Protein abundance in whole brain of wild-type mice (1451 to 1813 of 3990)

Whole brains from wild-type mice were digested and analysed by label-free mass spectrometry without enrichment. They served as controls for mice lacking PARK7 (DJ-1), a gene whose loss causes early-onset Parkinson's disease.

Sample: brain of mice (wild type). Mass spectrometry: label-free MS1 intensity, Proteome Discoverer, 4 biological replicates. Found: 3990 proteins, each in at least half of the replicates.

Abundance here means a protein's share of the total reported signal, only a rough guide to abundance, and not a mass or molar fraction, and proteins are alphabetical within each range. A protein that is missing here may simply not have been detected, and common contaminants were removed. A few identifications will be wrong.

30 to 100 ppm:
• Abcb1a – ATP-dependent translocase ABCB1
• Abhd12 – Lysophosphatidylserine lipase ABHD12
• Abhd6 – Monoacylglycerol lipase ABHD6
• Abi2 – Abl interactor 2
• Ablim1 – Actin-binding LIM protein 1
• Acaca – Acetyl-CoA carboxylase 1
• Acot1 – Acyl-coenzyme A thioesterase 1
• Acot11 – Acyl-coenzyme A thioesterase 11
• Actr10 – Actin-related protein 10
• Actr3b – Actin-related protein 3B
• Adsl – Adenylosuccinate lyase
• Afdn – Afadin
• Agap2 – Arf-GAP with GTPase, ANK repeat and PH domain-containing protein 2
• Agap3 – Arf-GAP with GTPase, ANK repeat and PH domain-containing protein 3
• Ahsg – Alpha-2-HS-glycoprotein
• Aimp1 – Aminoacyl tRNA synthase complex-interacting multifunctional protein 1
• Ak2 – Adenylate kinase 2, mitochondrial
• Akap7 – A-kinase anchor protein 7 isoform gamma
• Aldh4a1 – Delta-1-pyrroline-5-carboxylate dehydrogenase, mitochondrial
• Anks1b – Ankyrin repeat and sterile alpha motif domain-containing protein 1B
• Anln – Anillin
• Anxa2 – Annexin A2
• Apeh – Acylamino-acid-releasing enzyme
• Api5 – Apoptosis inhibitor 5
• Arcn1 – Coatomer subunit delta
• Arf4 – ADP-ribosylation factor 4
• Arfgap1 – ADP-ribosylation factor GTPase-activating protein 1
• Arfgef1 – Brefeldin A-inhibited guanine nucleotide-exchange protein 1
• Arfip2 – Arfaptin-2
• Arhgap26 – Rho GTPase-activating protein 26
• Arhgap44 – Rho GTPase-activating protein 44
• Arhgap5 – Rho GTPase-activating protein 5
• Arl8a – ADP-ribosylation factor-like protein 8A
• Armc1 – Armadillo repeat-containing protein 1
• Arpp19 – cAMP-regulated phosphoprotein 19
• Asap2 – Arf-GAP with SH3 domain, ANK repeat and PH domain-containing protein 2
• Aspa – Aspartoacylase
• Atg3 – Ubiquitin-like-conjugating enzyme ATG3
• Atp2a3 – Sarcoplasmic/endoplasmic reticulum calcium ATPase 3
• Bag5 – BAG family molecular chaperone regulator 5
• Bag6 – Large proline-rich protein BAG6
• Bcap31 – B-cell receptor-associated protein 31
• Blmh – Bleomycin hydrolase
• Bola2 – BolA-like protein 2
• Bphl – Serine hydrolase BPHL
• Brk1 – Protein BRICK1
• Btbd17 – BTB/POZ domain-containing protein 17
• Bzw1 – eIF5-mimic protein 2
• Cacna2d2 – Voltage-dependent calcium channel subunit alpha-2/delta-2
• Cacnb4 – Voltage-dependent L-type calcium channel subunit beta-4
• Camk1 – Calcium/calmodulin-dependent protein kinase type 1
• Camk1d – Calcium/calmodulin-dependent protein kinase type 1D
• Camkk1 – Calcium/calmodulin-dependent protein kinase kinase 1
• Cars1 – Cysteine--tRNA ligase, cytoplasmic
• Cat – Catalase
• Cbr3 – Carbonyl reductase [NADPH] 3
• Cdc42bpb – Serine/threonine-protein kinase MRCK beta
• Cdipt – CDP-diacylglycerol--inositol 3-phosphatidyltransferase
• Cenpv – Centromere protein V
• Cep170 – Centrosomal protein of 170 kDa
• Cep170b – Centrosomal protein of 170 kDa protein B
• Chgb – Secretogranin-1
• Chp1 – Calcineurin B homologous protein 1
• Ciapin1 – Anamorsin
• Cit – Citron Rho-interacting kinase
• Clasp1 – CLIP-associating protein 1
• Clint1 – Clathrin interactor 1
• Clpp – ATP-dependent Clp protease proteolytic subunit, mitochondrial
• Clybl – Citramalyl-CoA lyase, mitochondrial
• Cmas – N-acylneuraminate cytidylyltransferase
• Cmtm5 – CKLF-like MARVEL transmembrane domain-containing protein 5
• Cnksr2 – Connector enhancer of kinase suppressor of ras 2
• Cnpy2 – Protein canopy homolog 2
• Cntn2 – Contactin-2
• Cntnap1 – Contactin-associated protein 1
• Col1a2 – Collagen alpha-2(I) chain
• Comtd1 – Catechol O-methyltransferase domain-containing protein 1
• Copb2 – Coatomer subunit beta'
• Cops3 – COP9 signalosome complex subunit 3
• Cpne5 – Copine-5
• Crkl – Crk-like protein
• Cryz – Quinone oxidoreductase
• Ctnnd1 – Catenin delta-1
• Cul1 – Cullin-1
• Cul2 – Cullin-2
• Cyfip1 – Cytoplasmic FMR1-interacting protein 1
• Dag1 – Dystroglycan 1
• Dcps – m7GpppX diphosphatase
• Dctn3 – Dynactin subunit 3
• Dctn4 – Dynactin subunit 4
• Ddah2 – Putative hydrolase DDAH2
• Ddx19a – ATP-dependent RNA helicase DDX19A
• Decr1 – 2,4-dienoyl-CoA reductase [(3E)-enoyl-CoA-producing], mitochondrial
• Dgkb – Diacylglycerol kinase beta
• Dgkg – Diacylglycerol kinase gamma
• Dhx15 – ATP-dependent RNA helicase DHX15
• Dlgap1 – Disks large-associated protein 1
• Dlgap4 – Disks large-associated protein 4
• Dmac2l – ATP synthase subunit s, mitochondrial
• Dnajb11 – DnaJ homolog subfamily B member 11
• Dnajc3 – DnaJ homolog subfamily C member 3
• Drg2 – Developmentally-regulated GTP-binding protein 2
• Efr3b – Protein EFR3 homolog B
• Eif3b – Eukaryotic translation initiation factor 3 subunit B
• Eif3g – Eukaryotic translation initiation factor 3 subunit G
• Eif3h – Eukaryotic translation initiation factor 3 subunit H
• Eif4e – Eukaryotic translation initiation factor 4E
• Elavl2 – ELAV-like protein 2
• Emc1 – ER membrane protein complex subunit 1
• Enoph1 – Enolase-phosphatase E1
• Ensa – Alpha-endosulfine
• Epg5 – Ectopic P granules protein 5 homolog
• Epm2aip1 – EPM2A-interacting protein 1
• Erh – Enhancer of rudimentary homolog
• Erp44 – Endoplasmic reticulum resident protein 44
• Ewsr1 – RNA-binding protein EWS
• Exoc3 – Exocyst complex component 3
• Exoc8 – Exocyst complex component 8
• Exog – Nuclease EXOG, mitochondrial
• Fabp7 – Fatty acid-binding protein, brain
• Faf2 – FAS-associated factor 2
• Fam136a – Protein FAM136A
• Fam98b – Protein FAM98B
• Farsb – Phenylalanine--tRNA ligase beta subunit
• Fdps – Farnesyl pyrophosphate synthase
• Fis1 – Mitochondrial fission 1 protein
• Fkbp2 – Peptidyl-prolyl cis-trans isomerase FKBP2
• Fn3krp – Ketosamine-3-kinase
• Fnbp1 – Formin-binding protein 1
• Fsd1 – Fibronectin type III and SPRY domain-containing protein 1
• Fubp1 – Far upstream element-binding protein 1
• Fxr1 – RNA-binding protein FXR1
• G6pdx – Glucose-6-phosphate 1-dehydrogenase X
• Gabbr2 – Gamma-aminobutyric acid type B receptor subunit 2
• Gabra1 – Gamma-aminobutyric acid receptor subunit alpha-1
• Gabrb3 – Gamma-aminobutyric acid receptor subunit beta-3
• Gart – Trifunctional purine biosynthetic protein adenosine-3
• Gdpd1 – Lysophospholipase D GDPD1
• Gid8 – Glucose-induced degradation protein 8 homolog
• Gng4 – Guanine nucleotide-binding protein G(I)/G(S)/G(O) subunit gamma-4
• Gnl1 – Guanine nucleotide-binding protein-like 1
• Gpc1 – Glypican-1
• Gpr37l1 – G-protein coupled receptor 37-like 1
• Gucy1b1 – Guanylate cyclase soluble subunit beta-1
• H1-1 – Histone H1.1
• Hint3 – Adenosine 5'-monophosphoramidase HINT3
• Hmgcs1 – Hydroxymethylglutaryl-CoA synthase, cytoplasmic
• Hnrnpf – Heterogeneous nuclear ribonucleoprotein F
• Hnrnpll – Heterogeneous nuclear ribonucleoprotein L-like
• Hook3 – Protein Hook homolog 3
• Hsd17b12 – Very-long-chain 3-oxoacyl-CoA reductase
• Hsd17b4 – Peroxisomal multifunctional enzyme type 2
• Hspa1a – Heat shock 70 kDa protein 1A
• Ide – Insulin-degrading enzyme
• Idi1 – Isopentenyl-diphosphate Delta-isomerase 1
• Ighg1 – Ig gamma-1 chain C region, membrane-bound form
• Iqsec2 – IQ motif and SEC7 domain-containing protein 2
• Isoc2a – Isochorismatase domain-containing protein 2A
• Kbtbd11 – Kelch repeat and BTB domain-containing protein 11
• Kpna3 – Importin subunit alpha-4
• Lingo1 – Leucine-rich repeat and immunoglobulin-like domain-containing nogo receptor-interacting protein 1
• Llgl1 – Lethal(2) giant larvae protein homolog 1
• Lnpk – Endoplasmic reticulum junction formation protein lunapark
• Lrpap1 – Alpha-2-macroglobulin receptor-associated protein
• Lrrc59 – Leucine-rich repeat-containing protein 59
• Lypla2 – Acyl-protein thioesterase 2
• Lztfl1 – Leucine zipper transcription factor-like protein 1
• Map1lc3a – Microtubule-associated protein 1 light chain 3 alpha
• Map2k4 – Dual specificity mitogen-activated protein kinase kinase 4
• Mapk10 – Mitogen-activated protein kinase 10
• Mapk8ip3 – C-Jun-amino-terminal kinase-interacting protein 3
• Mat2b – Methionine adenosyltransferase 2 subunit beta
• Mccc2 – Methylcrotonoyl-CoA carboxylase beta chain, mitochondrial
• Mcts1 – Malignant T-cell-amplified sequence 1
• Mff – Mitochondrial fission factor
• Mlec – Malectin
• Mob4 – MOB-like protein phocein
• Mpc1 – Mitochondrial pyruvate carrier 1
• Mpi – Mannose-6-phosphate isomerase
• Mrpl12 – Large ribosomal subunit protein bL12m
• Mrps27 – Small ribosomal subunit protein mS27
• Mtarc2 – Mitochondrial amidoxime reducing component 2
• Mtdh – Protein LYRIC
• Mtnd4 – NADH-ubiquinone oxidoreductase chain 4
• Mtor – Serine/threonine-protein kinase mTOR
• Myh4 – Myosin-4
• Nae1 – NEDD8-activating enzyme E1 regulatory subunit
• Nampt – Nicotinamide phosphoribosyltransferase
• Nans – N-acetylneuraminate-9-phosphate synthase
• Naxe – NAD(P)H-hydrate epimerase
• Nckipsd – NCK-interacting protein with SH3 domain
• Ndufa11 – NADH dehydrogenase [ubiquinone] 1 alpha subcomplex subunit 11
• Ndufb1 – NADH dehydrogenase [ubiquinone] 1 beta subcomplex subunit 1
• Ndufv3 – NADH dehydrogenase [ubiquinone] flavoprotein 3, mitochondrial
• Nebl – LIM zinc-binding domain-containing Nebulette
• Necab2 – N-terminal EF-hand calcium-binding protein 2
• Nedd4 – E3 ubiquitin-protein ligase NEDD4
• Nif3l1 – NIF3-like protein 1
• Nlgn2 – Neuroligin-2
• Nlgn3 – Neuroligin-3
• Nol3 – Nucleolar protein 3
• Nop56 – Nucleolar protein 56
• Nos1 – Nitric oxide synthase 1
• Nt5dc3 – 5'-nucleotidase domain-containing protein 3
• Ntrk2 – BDNF/NT-3 growth factors receptor
• Nucb1 – Nucleobindin-1
• Nudt21 – Cleavage and polyadenylation specificity factor subunit 5
• Numbl – Numb-like protein
• Osbp – Oxysterol-binding protein 1
• Osbpl1a – Oxysterol-binding protein-related protein 1
• Pak2 – Serine/threonine-protein kinase PAK 2
• Pck2 – Phosphoenolpyruvate carboxykinase [GTP], mitochondrial
• Pcp2 – Purkinje cell protein 2
• Pcyt2 – Ethanolamine-phosphate cytidylyltransferase
• Pdap1 – 28 kDa heat- and acid-stable phosphoprotein
• Pdcd10 – Programmed cell death protein 10
• Pfas – Phosphoribosylformylglycinamidine synthase
• Pfdn1 – Prefoldin subunit 1
• Pfdn2 – Prefoldin subunit 2
• Pfdn5 – Prefoldin subunit 5
• Phaf1 – Phagosome assembly factor 1
• Phpt1 – 14 kDa phosphohistidine phosphatase
• Picalm – Phosphatidylinositol-binding clathrin assembly protein
• Pin1 – Peptidyl-prolyl cis-trans isomerase NIMA-interacting 1
• Pip4k2c – Phosphatidylinositol 5-phosphate 4-kinase type-2 gamma
• Pithd1 – PITH domain-containing protein 1
• Pkia – cAMP-dependent protein kinase inhibitor alpha
• Plaa – Phospholipase A-2-activating protein
• Pllp – Plasmolipin
• Plpbp – Pyridoxal phosphate homeostasis protein
• Plppr4 – Phospholipid phosphatase-related protein type 4
• Pmm1 – Phosphomannomutase 1
• Ppfia2 – Liprin-alpha-2
• Ppp1r1a – Protein phosphatase 1 regulatory subunit 1A
• Ppp1r21 – Protein phosphatase 1 regulatory subunit 21
• Ppp2ca – Serine/threonine-protein phosphatase 2A catalytic subunit alpha isoform
• Ppp2r5c – Serine/threonine-protein phosphatase 2A 56 kDa regulatory subunit gamma isoform
• Ppp6r3 – Serine/threonine-protein phosphatase 6 regulatory subunit 3
• Prkacb – cAMP-dependent protein kinase catalytic subunit beta
• Prkar1b – cAMP-dependent protein kinase type I-beta regulatory subunit
• Prnp – Major prion protein
• Prpf6 – Pre-mRNA-processing factor 6
• Prrt1 – Proline-rich transmembrane protein 1
• Prune1 – Exopolyphosphatase PRUNE1
• Psmd14 – 26S proteasome non-ATPase regulatory subunit 14
• Psmd4 – 26S proteasome non-ATPase regulatory subunit 4
• Psmd5 – 26S proteasome non-ATPase regulatory subunit 5
• Psme1 – Proteasome activator complex subunit 1
• Ptgr2 – Prostaglandin reductase 2
• Ptpn5 – Tyrosine-protein phosphatase non-receptor type 5
• Ptpra – Receptor-type tyrosine-protein phosphatase alpha
• Ptprs – Receptor-type tyrosine-protein phosphatase S
• Puf60 – Poly(U)-binding-splicing factor PUF60
• Pycr2 – Pyrroline-5-carboxylate reductase 2
• Rab11fip5 – Rab11 family-interacting protein 5
• Rab23 – Ras-related protein Rab-23
• Rab35 – Ras-related protein Rab-35
• Rab3gap2 – Rab3 GTPase-activating protein non-catalytic subunit
• Rab5b – Ras-related protein Rab-5B
• Rab9b – Ras-related protein Rab-9B
• Rabep1 – Rab GTPase-binding effector protein 1
• Rabgap1 – Rab GTPase-activating protein 1
• Rabggta – Geranylgeranyl transferase type-2 subunit alpha
• Rangap1 – Ran GTPase-activating protein 1
• Rap1gap2 – Rap1 GTPase-activating protein 2
• Rheb – GTP-binding protein Rheb
• Rhot1 – Mitochondrial Rho GTPase 1
• Rogdi – Protein rogdi homolog
• Rpl11 – Large ribosomal subunit protein uL5
• Rpl15 – Large ribosomal subunit protein eL15
• Rpl19 – Large ribosomal subunit protein eL19
• Rpl27a – Large ribosomal subunit protein uL15
• Rpl30 – Large ribosomal subunit protein eL30
• Rpl9 – Large ribosomal subunit protein uL6
• Rps15a – Small ribosomal subunit protein uS8
• Rps24 – Small ribosomal subunit protein eS24
• Rps26 – Small ribosomal subunit protein eS26
• Rps5 – Small ribosomal subunit protein uS7
• RTRAF – RNA transcription, translation and transport factor protein
• S100a13 – Protein S100-A13
• Scai – Protein SCAI
• Scamp5 – Secretory carrier-associated membrane protein 5
• Scn1a – Sodium channel protein type 1 subunit alpha
• Scn1b – Sodium channel regulatory subunit beta-1
• Sec14l2 – SEC14-like protein 2
• Sec23a – Protein transport protein Sec23A
• Serpinb6 – Serpin B6
• Sgtb – Small glutamine-rich tetratricopeptide repeat-containing protein beta
• Shroom2 – Protein Shroom2
• Slc25a23 – Mitochondrial adenyl nucleotide antiporter SLC25A23
• Slc30a3 – Probable proton-coupled zinc antiporter SLC30A3
• Slc38a3 – Sodium-coupled neutral amino acid transporter 3
• Slc44a1 – Choline transporter-like protein 1
• Slc7a5 – Large neutral amino acids transporter small subunit 1
• Smarcc2 – SWI/SNF complex subunit SMARCC2
• Snap29 – Synaptosomal-associated protein 29
• Snph – Syntaphilin
• Snrpd2 – Small nuclear ribonucleoprotein Sm D2
• Snrpd3 – Small nuclear ribonucleoprotein Sm D3
• Snu13 – NHP2-like protein 1
• Snx27 – Sorting nexin-27
• Snx3 – Sorting nexin-3
• Snx6 – Sorting nexin-6
• Sparcl1 – SPARC-like protein 1
• Srgap2 – SLIT-ROBO Rho GTPase-activating protein 2
• Sri – Sorcin
• Srm – Spermidine synthase
• Srsf2 – Serine/arginine-rich splicing factor 2
• Stum – Protein stum homolog
• Stx7 – Syntaxin-7
• Stxbp5 – Syntaxin-binding protein 5
• Suclg2 – Succinate--CoA ligase [GDP-forming] subunit beta, mitochondrial
• Sult4a1 – Sulfotransferase 4A1
• Sumo3 – Small ubiquitin-related modifier 3
• Synpr – Synaptoporin
• Tars1 – Threonine--tRNA ligase 1, cytoplasmic
• Tcea1 – Transcription elongation factor A protein 1
• Th – Tyrosine 3-monooxygenase
• Timm13 – Mitochondrial import inner membrane translocase subunit Tim13
• Timm29 – Mitochondrial import inner membrane translocase subunit Tim29
• Tiprl – TIP41-like protein
• Tmed10 – Transmembrane emp24 domain-containing protein 10
• Tmem30a – Cell cycle control protein 50A
• Tmem65 – Transmembrane protein 65
• Tmx1 – Thioredoxin-related transmembrane protein 1
• Tnc – Tenascin
• Tnik – Traf2 and NCK-interacting protein kinase
• Tnpo2 – Transportin-2
• Tollip – Toll-interacting protein
• Tom1 – Target of Myb1 membrane trafficking protein
• Tpd52 – Tumor protein D52
• Tpm2 – Tropomyosin beta chain
• Tprg1l – Tumor protein p63-regulated gene 1-like protein
• Trap1 – Heat shock protein 75 kDa, mitochondrial
• Trim3 – Tripartite motif-containing protein 3
• Trim46 – Tripartite motif-containing protein 46
• Tsfm – Elongation factor Ts, mitochondrial
• Tsg101 – Tumor susceptibility gene 101 protein
• Ttn – Titin
• Tuba8 – Tubulin alpha-8 chain
• U2af2 – Splicing factor U2AF 65 kDa subunit
• Uba3 – NEDD8-activating enzyme E1 catalytic subunit
• Uba5 – Ubiquitin-like modifier-activating enzyme 5
• Ubap2l – Ubiquitin-associated protein 2-like
• Ube2d3 – Ubiquitin-conjugating enzyme E2 D3
• Ubxn6 – UBX domain-containing protein 6
• Uggt1 – UDP-glucose:glycoprotein glucosyltransferase 1
• Unc13a – Protein unc-13 homolog A
• Uros – Uroporphyrinogen-III synthase
• Vac14 – Protein VAC14 homolog
• Vbp1 – Prefoldin subunit 3
• Vcpip1 – Deubiquitinating protein VCPIP1
• Vps13c – Intermembrane lipid transfer protein VPS13C
• Vps26a – Vacuolar protein sorting-associated protein 26A
• Vps45 – Vacuolar protein sorting-associated protein 45
• Vps52 – Vacuolar protein sorting-associated protein 52 homolog
• Vps53 – Vacuolar protein sorting-associated protein 53 homolog
• Wasf3 – Actin-binding protein WASF3
• Wdr13 – WD repeat-containing protein 13
• Wdr44 – WD repeat-containing protein 44
• Wdr48 – WD repeat-containing protein 48
• Wipi2 – WD repeat domain phosphoinositide-interacting protein 2
• Xpo7 – Exportin-7